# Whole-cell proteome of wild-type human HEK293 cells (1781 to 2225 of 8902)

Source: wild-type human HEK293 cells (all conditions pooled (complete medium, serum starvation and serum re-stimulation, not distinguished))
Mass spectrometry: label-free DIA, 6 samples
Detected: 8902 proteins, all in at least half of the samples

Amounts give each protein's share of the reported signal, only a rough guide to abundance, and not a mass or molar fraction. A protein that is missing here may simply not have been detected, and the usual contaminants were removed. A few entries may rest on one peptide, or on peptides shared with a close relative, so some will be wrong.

rank	gene	description	share (ppm)
1781	GOLGB1	Golgin subfamily B member 1	96
1782	PCM1	Pericentriolar material 1 protein	96
1783	CLPX	ATP-dependent clpX-like chaperone, mitochondrial	96
1784	NIPBL	Nipped-B-like protein	96
1785	EMC8	ER membrane protein complex subunit 8	96
1786	SPOP	Speckle-type POZ protein	96
1787	RPF2	Ribosome production factor 2 homolog	96
1788	LIPA	Lysosomal acid lipase/cholesteryl ester hydrolase	96
1789	CMAS	N-acylneuraminate cytidylyltransferase	96
1790	PACSIN2	Protein kinase C and casein kinase substrate in neurons protein 2	96
1791	RNPEP	Aminopeptidase B	95
1792	EMD	Emerin	95
1793	MRPL46	Large ribosomal subunit protein mL46	95
1794	HECTD1	E3 ubiquitin-protein ligase HECTD1	95
1795	SNAPIN	SNARE-associated protein Snapin	95
1796	DNAJC11	DnaJ homolog subfamily C member 11	95
1797	PSMD10	26S proteasome non-ATPase regulatory subunit 10	95
1798	EIF2A	Eukaryotic translation initiation factor 2A	95
1799	MGME1	Mitochondrial genome maintenance exonuclease 1	94
1800	LNPK	Endoplasmic reticulum junction formation protein lunapark	94
1801	TNFRSF10B	Tumor necrosis factor receptor superfamily member 10B	94
1802	PPP1R8	Nuclear inhibitor of protein phosphatase 1	94
1803	BCCIP	BRCA2 and CDKN1A-interacting protein	94
1804	POLR2K	DNA-directed RNA polymerases I, II, and III subunit RPABC4	94
1805	SART1	U4/U6.U5 tri-snRNP-associated protein 1	94
1806	UQCRH	Cytochrome b-c1 complex subunit 6, mitochondrial	94
1807	SLTM	SAFB-like transcription modulator	94
1808	UCHL3	Ubiquitin carboxyl-terminal hydrolase isozyme L3	94
1809	VMA21	Vacuolar ATPase assembly integral membrane protein VMA21	94
1810	NAPG	Gamma-soluble NSF attachment protein	94
1811	HMG20A	High mobility group protein 20A	94
1812	EZH2	Histone-lysine N-methyltransferase EZH2	94
1813	PPP5C	Serine/threonine-protein phosphatase 5	94
1814	SART3	Spliceosome associated factor 3, U4/U6 recycling protein	94
1815	DCTN3	Dynactin subunit 3	93
1816	SORT1	Sortilin	93
1817	RBM5	RNA-binding protein 5	93
1818	CDH2	Cadherin-2	93
1819	SEC23B	Protein transport protein Sec23B	93
1820	TCEA1	Transcription elongation factor A protein 1	93
1821	UROD	Uroporphyrinogen decarboxylase	93
1822	LAPTM4B	Lysosomal-associated transmembrane protein 4B	93
1823	MRPL10	Large ribosomal subunit protein uL10m	93
1824	ATP5MF	ATP synthase F(0) complex subunit f, mitochondrial	93
1825	ARHGEF2	Rho guanine nucleotide exchange factor 2	93
1826	RAI14	Ankycorbin	93
1827	NADK2	NAD kinase 2, mitochondrial	93
1828	TFG	Protein TFG	93
1829	PMPCA	Mitochondrial-processing peptidase subunit alpha	93
1830	PITRM1	Presequence protease, mitochondrial	93
1831	STK39	STE20/SPS1-related proline-alanine-rich protein kinase	92
1832	NUP43	Nucleoporin Nup43	92
1833	PRPF31	U4/U6 small nuclear ribonucleoprotein Prp31	92
1834	RPAP2	Putative RNA polymerase II subunit B1 CTD phosphatase RPAP2	92
1835	HIBCH	3-hydroxyisobutyryl-CoA hydrolase, mitochondrial	92
1836	HECTD4	Probable E3 ubiquitin-protein ligase HECTD4	92
1837	RRM1	Ribonucleoside-diphosphate reductase large subunit	92
1838	PBK	Lymphokine-activated killer T-cell-originated protein kinase	92
1839	MRPL41	Large ribosomal subunit protein mL41	92
1840	TXN2	Thioredoxin, mitochondrial	92
1841	TOR1B	Torsin-1B	92
1842	SACM1L	Phosphatidylinositol-3-phosphatase SAC1	92
1843	MYO1C	Unconventional myosin-Ic	92
1844	PRXL2A	Peroxiredoxin-like 2A	92
1845	CTSA	Lysosomal protective protein	92
1846	NKAP	NF-kappa-B-activating protein	92
1847	TRIP13	Pachytene checkpoint protein 2 homolog	92
1848	PNO1	RNA-binding protein PNO1	92
1849	ENOPH1	Enolase-phosphatase E1	92
1850	PTMS	Parathymosin	92
1851	HAGH	Hydroxyacylglutathione hydrolase, mitochondrial	92
1852	PARS2	Probable proline--tRNA ligase, mitochondrial	92
1853	DDX20	Probable ATP-dependent RNA helicase DDX20	92
1854	ABCB1	ATP-dependent translocase ABCB1	91
1855	HERC2	E3 ubiquitin-protein ligase HERC2	91
1856	KLC4	Kinesin light chain 4	91
1857	PRPF38B	Pre-mRNA-splicing factor 38B	91
1858	AK4	Adenylate kinase 4, mitochondrial	91
1859	RAB5IF	GEL complex subunit OPTI	91
1860	RAC1	Ras-related C3 botulinum toxin substrate 1	91
1861	PAK2	Serine/threonine-protein kinase PAK 2	91
1862	MRPL24	Large ribosomal subunit protein uL24m	91
1863	MRPS2	Small ribosomal subunit protein uS2m	91
1864	UTP14A	U3 small nucleolar RNA-associated protein 14 homolog A	91
1865	LMO7	LIM domain only protein 7	91
1866	OGDH	2-oxoglutarate dehydrogenase complex component E1	91
1867	ZMIZ2	Zinc finger MIZ domain-containing protein 2	91
1868	GMFB	Glia maturation factor beta	91
1869	KMT2C	Histone-lysine N-methyltransferase 2C	91
1870	CKAP4	Cytoskeleton-associated protein 4	91
1871	EXOSC7	Exosome complex component RRP42	91
1872	EPB41	Protein 4.1	91
1873	STXBP3	Syntaxin-binding protein 3	91
1874	RBM15B	Putative RNA-binding protein 15B	91
1875	PTK7	Inactive tyrosine-protein kinase 7	91
1876	ARPC5	Actin-related protein 2/3 complex subunit 5	90
1877	CHP1	Calcineurin B homologous protein 1	90
1878	SAMM50	Sorting and assembly machinery component 50 homolog	90
1879	DMAP1	DNA methyltransferase 1-associated protein 1	90
1880	SNX27	Sorting nexin-27	90
1881	PLBD2	Putative phospholipase B-like 2	90
1882	PRPS1	Ribose-phosphate pyrophosphokinase 1	90
1883	NEFL	Neurofilament light polypeptide	90
1884	RBM4	RNA-binding protein 4	90
1885	TRAPPC3	Trafficking protein particle complex subunit 3	90
1886	IL6ST	Interleukin-6 receptor subunit beta	90
1887	MTX1	Metaxin-1	90
1888	CBFB	Core-binding factor subunit beta	90
1889	CTDSPL2	CTD small phosphatase-like protein 2	90
1890	TRIM5	Tripartite motif-containing protein 5	90
1891	PPT2	Lysosomal thioesterase PPT2	90
1892	DCAF7	DDB1- and CUL4-associated factor 7	90
1893	SUMF2	Inactive C-alpha-formylglycine-generating enzyme 2	90
1894	PLS1	Plastin-1	90
1895	ARF6	ADP-ribosylation factor 6	89
1896	STEEP1	STING ER exit protein	89
1897	SF3B5	Splicing factor 3B subunit 5	89
1898	ARID2	AT-rich interactive domain-containing protein 2	89
1899	EPHA5	Ephrin type-A receptor 5	89
1900	PSMB5	Proteasome subunit beta type-5	89
1901	WASHC5	WASH complex subunit 5	89
1902	RRAGC	Ras-related GTP-binding protein C	89
1903	SARS2	Serine--tRNA ligase, mitochondrial	89
1904	RRBP1	Ribosome-binding protein 1	89
1905	PDLIM5	PDZ and LIM domain protein 5	89
1906	PHF2	Lysine-specific demethylase PHF2	89
1907	PURA	Transcriptional activator protein Pur-alpha	89
1908	DNPH1	5-hydroxymethyl-dUMP N-hydrolase	89
1909	PDS5B	Sister chromatid cohesion protein PDS5 homolog B	88
1910	CEPT1	Choline/ethanolaminephosphotransferase 1	88
1911	NHERF1	Na(+)/H(+) exchange regulatory cofactor NHE-RF1	88
1912	SCAMP3	Secretory carrier-associated membrane protein 3	88
1913	SLC35B2	Adenosine 3'-phospho 5'-phosphosulfate transporter 1	88
1914	CDC40	Pre-mRNA-processing factor 17	88
1915	RAB23	Ras-related protein Rab-23	88
1916	NUMB	Protein numb homolog	88
1917	ABI1	Abl interactor 1	88
1918	ARL1	ADP-ribosylation factor-like protein 1	88
1919	CMC2	COX assembly mitochondrial protein 2 homolog	88
1920	TM9SF4	Transmembrane 9 superfamily member 4	88
1921	ARL8A	ADP-ribosylation factor-like protein 8A	88
1922	STK24	Serine/threonine-protein kinase 24	88
1923	ZC3H15	Zinc finger CCCH domain-containing protein 15	88
1924	ZC3H4	Zinc finger CCCH domain-containing protein 4	88
1925	CWC15	Spliceosome-associated protein CWC15 homolog	88
1926	ARMC6	Armadillo repeat-containing protein 6	88
1927	DDX51	ATP-dependent RNA helicase DDX51	87
1928	EHD3	EH domain-containing protein 3	87
1929	ALDH5A1	Succinate-semialdehyde dehydrogenase, mitochondrial	87
1930	VAPB	Vesicle-associated membrane protein-associated protein B/C	87
1931	PWP1	Periodic tryptophan protein 1 homolog	87
1932	CHMP2A	Charged multivesicular body protein 2a	87
1933	GTF3C5	General transcription factor 3C polypeptide 5	87
1934	PDLIM1	PDZ and LIM domain protein 1	87
1935	NMT1	Glycylpeptide N-tetradecanoyltransferase 1	87
1936	CFAP20	Cilia- and flagella-associated protein 20	87
1937	NCOR1	Nuclear receptor corepressor 1	87
1938	TJP2	Tight junction protein 2	87
1939	SUZ12	Polycomb protein SUZ12	87
1940	TEX10	Testis-expressed protein 10	87
1941	HIBADH	3-hydroxyisobutyrate dehydrogenase, mitochondrial	87
1942	SUCLG2	Succinate--CoA ligase [GDP-forming] subunit beta, mitochondrial	87
1943	HSP90AA4P	Putative heat shock protein HSP 90-alpha A4	87
1944	MYO9B	Unconventional myosin-IXb	87
1945	PGM1	Phosphoglucomutase-1	87
1946	RBM19	Probable RNA-binding protein 19	86
1947	FDPS	Farnesyl pyrophosphate synthase	86
1948	NLRP5	NACHT, LRR and PYD domains-containing protein 5	86
1949	SCYL1	N-terminal kinase-like protein	86
1950	CZIB	CXXC motif containing zinc binding protein	86
1951	AP3M1	AP-3 complex subunit mu-1	86
1952	KNOP1	Lysine-rich nucleolar protein 1	86
1953	FH	Fumarate hydratase, mitochondrial	86
1954	TTC13	Tetratricopeptide repeat protein 13	86
1955	PTPA	Serine/threonine-protein phosphatase 2A activator	86
1956	ZW10	Centromere/kinetochore protein zw10 homolog	86
1957	POLR2L	DNA-directed RNA polymerases I, II, and III subunit RPABC5	86
1958	TMEM263	Transmembrane protein 263	86
1959	DYNLL2	Dynein light chain 2, cytoplasmic	86
1960	CDC16	Cell division cycle protein 16 homolog	86
1961	MCMBP	Mini-chromosome maintenance complex-binding protein	86
1962	PFAS	Phosphoribosylformylglycinamidine synthase	86
1963	FAM91A1	Protein FAM91A1	86
1964	PPWD1	Peptidylprolyl isomerase domain and WD repeat-containing protein 1	86
1965	PRAF2	PRA1 family protein 2	86
1966	OBSL1	Obscurin-like protein 1	86
1967	DNAJC10	DnaJ homolog subfamily C member 10	86
1968	MORF4L2	Mortality factor 4-like protein 2	85
1969	UTP6	U3 small nucleolar RNA-associated protein 6 homolog	85
1970	MRPS6	Small ribosomal subunit protein bS6m	85
1971	TTLL12	Tubulin--tyrosine ligase-like protein 12	85
1972	JPT1	Jupiter microtubule associated homolog 1	85
1973	IDH3B	Isocitrate dehydrogenase [NAD] subunit beta, mitochondrial	85
1974	ZC3H18	Zinc finger CCCH domain-containing protein 18	85
1975	EMC2	ER membrane protein complex subunit 2	85
1976	PEX14	Peroxisomal membrane protein PEX14	85
1977	ARHGEF1	Rho guanine nucleotide exchange factor 1	85
1978	ANKLE2	Ankyrin repeat and LEM domain-containing protein 2	85
1979	IMPA1	Inositol monophosphatase 1	85
1980	NRDC	Nardilysin	85
1981	HPCAL1	Hippocalcin-like protein 1	84
1982	NDUFA10	NADH dehydrogenase [ubiquinone] 1 alpha subcomplex subunit 10, mitochondrial	84
1983	GDPGP1	GDP-D-glucose phosphorylase 1	84
1984	MEN1	Menin	84
1985	NOC3L	Nucleolar complex protein 3 homolog	84
1986	ACADSB	Short/branched chain specific acyl-CoA dehydrogenase, mitochondrial	84
1987	GDF10	Growth/differentiation factor 10	84
1988	TOR1A	Torsin-1A	84
1989	DLG1	Disks large homolog 1	84
1990	PHIP	PH-interacting protein	84
1991	MPP7	MAGUK p55 subfamily member 7	84
1992	PTTG1IP	Pituitary tumor-transforming gene 1 protein-interacting protein	84
1993	SLC25A12	Electrogenic aspartate/glutamate antiporter SLC25A12, mitochondrial	84
1994	PLRG1	Pleiotropic regulator 1	84
1995	MSI2	RNA-binding protein Musashi homolog 2	84
1996	PDE12	2',5'-phosphodiesterase 12	84
1997	NFU1	NFU1 iron-sulfur cluster scaffold homolog, mitochondrial	84
1998	REXO4	RNA exonuclease 4	84
1999	MFGE8	Lactadherin	84
2000	KIFBP	KIF-binding protein	83
2001	FAF1	FAS-associated factor 1	83
2002	LSS	Lanosterol synthase	83
2003	GALM	Galactose mutarotase	83
2004	PTP4A2	Protein tyrosine phosphatase type IVA 2	83
2005	RANBP3	Ran-binding protein 3	83
2006	PRC1	Protein regulator of cytokinesis 1	83
2007	PSMB4	Proteasome subunit beta type-4	83
2008	UGP2	UTP--glucose-1-phosphate uridylyltransferase	83
2009	MBD3	Methyl-CpG-binding domain protein 3	83
2010	HSDL1	Inactive hydroxysteroid dehydrogenase-like protein 1	83
2011	COMT	Catechol O-methyltransferase	83
2012	TPT1	Translationally-controlled tumor protein	83
2013	KIF2C	Kinesin-like protein KIF2C	83
2014	SMAD5	Mothers against decapentaplegic homolog 5	83
2015	SEC61A1	Protein transport protein Sec61 subunit alpha isoform 1	83
2016	ATAD3B	ATPase family AAA domain-containing protein 3B	83
2017	LLGL1	Lethal(2) giant larvae protein homolog 1	83
2018	YES1	Tyrosine-protein kinase Yes	83
2019	ACP2	Lysosomal acid phosphatase	83
2020	FDXR	NADPH:adrenodoxin oxidoreductase, mitochondrial	83
2021	EIF2B3	Translation initiation factor eIF2B subunit gamma	82
2022	GNPDA1	Glucosamine-6-phosphate deaminase 1	82
2023	KIF22	Kinesin-like protein KIF22	82
2024	HMGB2	High mobility group protein B2	82
2025	SS18	Protein SSXT	82
2026	TFAP2A	Transcription factor AP-2-alpha	82
2027	MRPL43	Large ribosomal subunit protein mL43	82
2028	APEH	Acylamino-acid-releasing enzyme	82
2029	RBMXL1	RNA binding motif protein, X-linked-like-1	82
2030	NOP10	H/ACA ribonucleoprotein complex subunit 3	82
2031	AASDHPPT	L-aminoadipate-semialdehyde dehydrogenase-phosphopantetheinyl transferase	82
2032	CTR9	RNA polymerase-associated protein CTR9 homolog	82
2033	MOB4	MOB-like protein phocein	82
2034	LRCH2	Leucine-rich repeat and calponin homology domain-containing protein 2	82
2035	NCAPH	Condensin complex subunit 2	82
2036	WIPI2	WD repeat domain phosphoinositide-interacting protein 2	82
2037	CAPN7	Calpain-7	82
2038	CRNKL1	Crooked neck-like protein 1	82
2039	GFPT1	Glutamine--fructose-6-phosphate aminotransferase [isomerizing] 1	82
2040	THOC1	THO complex subunit 1	81
2041	BCAM	Basal cell adhesion molecule	81
2042	FKBP8	Peptidyl-prolyl cis-trans isomerase FKBP8	81
2043	MORC2	ATPase MORC2	81
2044	CLPB	Mitochondrial disaggregase	81
2045	ESYT2	Extended synaptotagmin-2	81
2046	NFS1	Cysteine desulfurase	81
2047	MRPL15	Large ribosomal subunit protein uL15m	81
2048	MRPL39	Large ribosomal subunit protein mL39	81
2049	ATP6V1G1	V-type proton ATPase subunit G 1	81
2050	PML	Protein PML	81
2051	MAPKAPK3	MAP kinase-activated protein kinase 3	81
2052	TARS2	Threonine--tRNA ligase, mitochondrial	81
2053	MPST	3-mercaptopyruvate sulfurtransferase	81
2054	UTP3	Something about silencing protein 10	81
2055	HLTF	Helicase-like transcription factor	81
2056	SRPRA	Signal recognition particle receptor subunit alpha	81
2057	GFPT2	Glutamine--fructose-6-phosphate aminotransferase [isomerizing] 2	81
2058	EPHA7	Ephrin type-A receptor 7	81
2059	NOB1	RNA-binding protein NOB1	81
2060	CGN	Cingulin	81
2061	SMARCC2	SWI/SNF complex subunit SMARCC2	81
2062	SULT1A1	Sulfotransferase 1A1	81
2063	AKAP17A	A-kinase anchor protein 17A	81
2064	BCOR	BCL-6 corepressor	81
2065	SPRYD4	SPRY domain-containing protein 4	81
2066	MOGS	Mannosyl-oligosaccharide glucosidase	80
2067	WTAP	Pre-mRNA-splicing regulator WTAP	80
2068	EED	Polycomb protein EED	80
2069	AKAP8	A-kinase anchor protein 8	80
2070	CNNM3	Metal transporter CNNM3	80
2071	JOSD1	Josephin-1	80
2072	TMED5	Transmembrane emp24 domain-containing protein 5	80
2073	TAF13	Transcription initiation factor TFIID subunit 13	80
2074	PDIA5	Protein disulfide-isomerase A5	80
2075	CBR3	Carbonyl reductase [NADPH] 3	80
2076	SCPEP1	Retinoid-inducible serine carboxypeptidase	80
2077	RPA2	Replication protein A 32 kDa subunit	80
2078	GOLGA7	Golgin subfamily A member 7	80
2079	NELFE	Negative elongation factor E	80
2080	TMX2	Thioredoxin-related transmembrane protein 2	80
2081	LPCAT1	Lysophosphatidylcholine acyltransferase 1	80
2082	ZCCHC8	Zinc finger CCHC domain-containing protein 8	80
2083	OSBPL9	Oxysterol-binding protein-related protein 9	80
2084	RPL37A	Large ribosomal subunit protein eL43	80
2085	SMARCD3	SWI/SNF-related matrix-associated actin-dependent regulator of chromatin subfamily D member 3	80
2086	MAGED2	Melanoma-associated antigen D2	80
2087	COPE	Coatomer subunit epsilon	80
2088	PCGF1	Polycomb group RING finger protein 1	80
2089	YTHDF2	YTH domain-containing family protein 2	79
2090	CLCN7	H(+)/Cl(-) exchange transporter 7	79
2091	CORO1A	Coronin-1A	79
2092	RSU1	Ras suppressor protein 1	79
2093	MAP4K4	Mitogen-activated protein kinase kinase kinase kinase 4	79
2094	POLR2I	DNA-directed RNA polymerase II subunit RPB9	79
2095	YEATS4	YEATS domain-containing protein 4	79
2096	PDCD10	Programmed cell death protein 10	79
2097	CYB5A	Cytochrome b5	79
2098	TAF6	Transcription initiation factor TFIID subunit 6	79
2099	CMTR1	Cap-specific mRNA (nucleoside-2'-O-)-methyltransferase 1	79
2100	GATD3	Glutamine amidotransferase-like class 1 domain-containing protein 3, mitochondrial	79
2101	PPME1	Protein phosphatase methylesterase 1	79
2102	SMARCD1	SWI/SNF-related matrix-associated actin-dependent regulator of chromatin subfamily D member 1	79
2103	DCAF13	DDB1- and CUL4-associated factor 13	79
2104	ABT1	Activator of basal transcription 1	79
2105	CEP131	Centrosomal protein of 131 kDa	79
2106	UBA6	Ubiquitin-like modifier-activating enzyme 6	79
2107	HMGCS1	Hydroxymethylglutaryl-CoA synthase, cytoplasmic	79
2108	TPM2	Tropomyosin beta chain	79
2109	TMOD3	Tropomodulin-3	79
2110	SIN3A	Paired amphipathic helix protein Sin3a	79
2111	BRMS1L	Breast cancer metastasis-suppressor 1-like protein	79
2112	TPP2	Tripeptidyl-peptidase 2	79
2113	FDFT1	Squalene synthase	79
2114	SLC27A4	Long-chain fatty acid transport protein 4	79
2115	ADD1	Alpha-adducin	79
2116	HK2	Hexokinase-2	79
2117	USO1	General vesicular transport factor p115	79
2118	BMI1	Polycomb complex protein BMI-1	79
2119	SMARCA1	SWI/SNF-related matrix-associated actin-dependent regulator of chromatin subfamily A member 1	78
2120	CMSS1	Protein CMSS1	78
2121	RIOX1	Ribosomal oxygenase 1	78
2122	TMSB10	Thymosin beta-10	78
2123	RBM34	RNA-binding protein 34	78
2124	NNT	NAD(P) transhydrogenase, mitochondrial	78
2125	RABL3	Rab-like protein 3	78
2126	FBXO7	F-box only protein 7	78
2127	TSFM	Elongation factor Ts, mitochondrial	78
2128	UTRN	Utrophin	78
2129	MARCKSL1	MARCKS-related protein	78
2130	NDUFAF7	Protein arginine methyltransferase NDUFAF7, mitochondrial	78
2131	NUP58	Nucleoporin p58/p45	78
2132	RRN3	RNA polymerase I-specific transcription initiation factor RRN3	78
2133	AP1M1	AP-1 complex subunit mu-1	78
2134	CSNK1A1	Casein kinase I isoform alpha	78
2135	ARPC1A	Actin-related protein 2/3 complex subunit 1A	78
2136	SCAF1	Splicing factor, arginine/serine-rich 19	78
2137	CUL1	Cullin-1	78
2138	CRYZ	Quinone oxidoreductase	78
2139	AP3S1	AP-3 complex subunit sigma-1	78
2140	KDM2A	Lysine-specific demethylase 2A	78
2141	GMPPB	Mannose-1-phosphate guanylyltransferase catalytic subunit beta	78
2142	TSN	Translin	78
2143	HSPA14	Heat shock 70 kDa protein 14	78
2144	ATXN10	Ataxin-10	78
2145	PGM3	Phosphoacetylglucosamine mutase	77
2146	MRPS35	Small ribosomal subunit protein mS35	77
2147	ANKHD1	Ankyrin repeat and KH domain-containing protein 1	77
2148	EDC3	Enhancer of mRNA-decapping protein 3	77
2149	IMPDH1	Inosine-5'-monophosphate dehydrogenase 1	77
2150	UFC1	Ubiquitin-fold modifier-conjugating enzyme 1	77
2151	NSD1	Histone-lysine N-methyltransferase, H3 lysine-36 specific	77
2152	SH3BGRL	Adapter SH3BGRL	77
2153	MAPK3	Mitogen-activated protein kinase 3	77
2154	CPT2	Carnitine O-palmitoyltransferase 2, mitochondrial	77
2155	NIPSNAP1	Protein NipSnap homolog 1	77
2156	TACO1	Translational activator of cytochrome c oxidase 1	77
2157	DCTN1	Dynactin subunit 1	77
2158	PRCP	Lysosomal Pro-X carboxypeptidase	77
2159	MRPL44	Large ribosomal subunit protein mL44	77
2160	MRPL58	Large ribosomal subunit protein mL62	77
2161	GIGYF2	GRB10-interacting GYF protein 2	77
2162	MRPS16	Small ribosomal subunit protein bS16m	77
2163	ARID1B	AT-rich interactive domain-containing protein 1B	77
2164	XPO5	Exportin-5	77
2165	KIDINS220	Kinase D-interacting substrate of 220 kDa	77
2166	MPG	DNA-3-methyladenine glycosylase	77
2167	MINPP1	Multiple inositol polyphosphate phosphatase 1	76
2168	RAP1A	Ras-related protein Rap-1A	76
2169	POLR2H	DNA-directed RNA polymerases I, II, and III subunit RPABC3	76
2170	MRPS12	Small ribosomal subunit protein uS12m	76
2171	PDAP1	28 kDa heat- and acid-stable phosphoprotein	76
2172	PTPN11	Tyrosine-protein phosphatase non-receptor type 11	76
2173	TPBG	Trophoblast glycoprotein	76
2174	MSN	Moesin	76
2175	PPID	Peptidyl-prolyl cis-trans isomerase D	76
2176	PRPSAP2	Phosphoribosyl pyrophosphate synthase-associated protein 2	76
2177	PPAT	Amidophosphoribosyltransferase	76
2178	EPS15	Epidermal growth factor receptor substrate 15	76
2179	LAMTOR2	Ragulator complex protein LAMTOR2	76
2180	MRPL49	Large ribosomal subunit protein mL49	76
2181	POGLUT3	Protein O-glucosyltransferase 3	76
2182	RAB6A	Ras-related protein Rab-6A	76
2183	NUDT19	Acyl-coenzyme A diphosphatase NUDT19	76
2184	BIRC5	Baculoviral IAP repeat-containing protein 5	76
2185	CWC22	Pre-mRNA-splicing factor CWC22 homolog	76
2186	TRIP12	E3 ubiquitin-protein ligase TRIP12	76
2187	EXOSC1	Exosome complex component CSL4	76
2188	MRPL22	Large ribosomal subunit protein uL22m	75
2189	TMF1	TATA element modulatory factor	75
2190	ISOC1	Isochorismatase domain-containing protein 1	75
2191	CPSF4	Cleavage and polyadenylation specificity factor subunit 4	75
2192	MRPS9	Small ribosomal subunit protein uS9m	75
2193	SFSWAP	Splicing factor, suppressor of white-apricot homolog	75
2194	MEAF6	Chromatin modification-related protein MEAF6	75
2195	CTPS2	CTP synthase 2	75
2196	DHRS4	Dehydrogenase/reductase SDR family member 4	75
2197	CHTF18	Chromosome transmission fidelity protein 18 homolog	75
2198	TMED4	Transmembrane emp24 domain-containing protein 4	75
2199	ANO5	Anoctamin-5	75
2200	RRAS	Ras-related protein R-Ras	75
2201	DR1	Protein Dr1	75
2202	MRPL11	Large ribosomal subunit protein uL11m	75
2203	CIAPIN1	Anamorsin	74
2204	MRPL38	Large ribosomal subunit protein mL38	74
2205	NAGK	N-acetyl-D-glucosamine kinase	74
2206	RAB3D	Ras-related protein Rab-3D	74
2207	NOTCH2	Neurogenic locus notch homolog protein 2	74
2208	LSM1	U6 snRNA-associated Sm-like protein LSm1	74
2209	TPD52L2	Tumor protein D54	74
2210	ANKRD17	Ankyrin repeat domain-containing protein 17	74
2211	PDHX	Pyruvate dehydrogenase protein X component, mitochondrial	74
2212	SYNJ2BP	Synaptojanin-2-binding protein	74
2213	FOXK1	Forkhead box protein K1	74
2214	PPCS	Phosphopantothenate--cysteine ligase	74
2215	GOSR2	Golgi SNAP receptor complex member 2	74
2216	TUBA1C	Tubulin alpha-1C chain	74
2217	GOLGA5	Golgin subfamily A member 5	74
2218	CAPN1	Calpain-1 catalytic subunit	74
2219	PHF8	Histone lysine demethylase PHF8	74
2220	CDC23	Cell division cycle protein 23 homolog	74
2221	SCAF11	Protein SCAF11	74
2222	DHX57	Putative ATP-dependent RNA helicase DHX57	74
2223	KIF4A	Chromosome-associated kinesin KIF4A	74
2224	DHX37	Probable ATP-dependent RNA helicase DHX37	74
2225	DPYSL5	Dihydropyrimidinase-related protein 5	74